# 15(16)-EpODE

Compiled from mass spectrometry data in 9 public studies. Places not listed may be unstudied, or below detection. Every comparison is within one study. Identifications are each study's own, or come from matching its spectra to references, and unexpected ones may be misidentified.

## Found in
blood plasma (Homo sapiens) [2 studies]
corpus luteum (Bos taurus) [1 study]
umbilical cord blood plasma (Homo sapiens) [1 study]
saliva (Homo sapiens) [1 study]
blood plasma (Macaca mulatta) [1 study]
left lung (Macaca mulatta) [1 study]
right lung (Macaca mulatta) [1 study]
trachea (Macaca mulatta) [1 study]
adipose tissue (Mus musculus) [1 study]
blood plasma (Mus musculus) [1 study]
blood plasma (Ovis aries) [1 study]
adipose tissue (Ovis aries) [1 study]
pulmonary artery (Ovis aries) [1 study]

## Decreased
coconut oil high-fat diet vs chow diet, in blood plasma of male C57BL/6N mice fed for 24 weeks: 4.8-fold (n=4)